## Acylcarnitines in plasma from healthy adults

Plasma from healthy adults attending routine health examinations was analysed for acylcarnitines by targeted HILIC LC-MS/MS. Acylcarnitines are carnitine esters of fatty acids and other acyl groups. They shuttle long-chain fatty acids into mitochondria for beta-oxidation, and their blood levels reflect fuel use.

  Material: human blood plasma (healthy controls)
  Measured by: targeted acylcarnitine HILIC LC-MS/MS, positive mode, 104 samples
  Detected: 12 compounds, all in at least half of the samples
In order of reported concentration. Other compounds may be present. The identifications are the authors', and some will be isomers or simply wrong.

rank,name
1,CAR 2:0
2,CAR 3:0
3,CAR 4:0
4,CAR 10:0
5,CAR 8:0
6,CAR 8:1
7,CAR 5:0
8,CAR 6:0
9,CAR 16:0
10,CAR 12:0
11,CAR 14:0
12,CAR 18:0

Acetylcarnitine (CAR 2:0) far exceeds all other species. The short-chain propionyl- and butyrylcarnitines follow, and long-chain species such as CAR 14:0 and 18:0 are least abundant.